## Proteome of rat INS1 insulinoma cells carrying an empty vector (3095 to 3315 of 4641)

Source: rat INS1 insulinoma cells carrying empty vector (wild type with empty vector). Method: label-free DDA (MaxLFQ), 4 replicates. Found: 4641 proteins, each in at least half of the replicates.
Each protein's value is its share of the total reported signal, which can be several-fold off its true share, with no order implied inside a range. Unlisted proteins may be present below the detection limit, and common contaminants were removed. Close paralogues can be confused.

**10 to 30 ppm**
2510039O18Rikl; A0A0G2K7N7; A0A0G2K8L9; A0A0G2KA88; Abca2; Abca3; Abcb7; Abcc4; Abhd16a; Abraxas2; Actr5; Adprh; Agpat3; Akt1; Angptl8; Ankrd17; Arhgap17; Armc1; Asap1; Aspscr1; Atrx; Aup1; B2m.
Bag5; Bms1; C3h9orf78; Cadm1; Camk2d; Card9; Carmil2; Ccdc12; Ccnk; Ccnt1; Ccz1; Cdca8; Cdk2ap1; Cdk9; Cdkn2aipnl; Cggbp1; Chid1; Cnot11; Coq6; Cox15; Cpne2; Cst6; Cybc1.
Cyp4a12; Dclk1; Degs1; Derl1; Dhrs7b; Dhx16; Dhx37; Diablo; Dnajb4; Dop1b; Dph6; Dpysl3; Ecsit; Eefsec; Ehbp1; Emc4; Emg1; Emsy; Exoc6; Exog; Fam91a1; Flii; Fmc1.
Fndc3a; Fv1; Galnt2; Gga2; Gkap1; Glrx2; Gng7; Gnl2; Golga1; Gse1; Hdhd2; Heatr5b; Hectd3; Hlcs; Hmgcr; Hras; Ifitm2; Imp4; Impa2; Incenp; Ints4; Irf2bp2; Kdelr2.
Kif2c; Kti12; Llgl2; LOC100909715; LOC686860; Lpcat1; Lsr; Man1a2; Mapk9; Med23; Mettl1; Micos10; Mnx1; Mpi; Mrpl14; Mrpl16; Mrpl32; Mrpl43; Mrps14; Mrps15; Mt-nd5; Mta3; Mtch1.
Mtmr1; Myo18a; Myo5a; Ncald; Nceh1; Ncor1; Nipbl; Nop10; Npc1; Nusap1; Ociad1; Osgep; Otud4; Oxnad1; Oxr1; Pak4; Parp3; Pcca; Pde12; Pdlim7; Pno1; Pold2; Pole3.
Polr1b; Polr2j; Ppfibp1; Ppif; Ppil4; Ppp2r2d; Ppp2r5c; Prrc2b; Prtfdc1; Prune1; Pycr1; Rab43; Rab9b; Ramac; Rbfox2; Rbm19; Reps1; Rfx3; Rhob; Ric8a; Riok3; Rrp15; Sars2.
Scfd2; Sde2; Septin8; Setd7; Slc33a1; Smpd4; Snx30; Sp1; Spag7; Spart; Spats2; Spout1; Ssbp3; St14; Strn4; Stx12; Stx17; Stxbp5l; Szrd1; Tacc2; Tacc3; Tcf25; Tecpr1.
Tfcp2; Tmem106b; Tmem130; Tmem256; Tmem263; Tmlhe; Trim3; Trmt2a; Trmt61a; Tsen34; Ttc9c; Tubgcp2; Tut1; Tyms; Ube2b; Ube2q1; Ublcp1; Ubr1; Ubr5; Ubr7; Uhrf1; Vps13c; Vps16.
Wac; Wasf2; Washc3; Wdr36; Wdr47; Wipi2; Wrnip1; Wtap; Yif1b; Yy1; Zc3h14; Zc3h7b; Zmat2; Znf622.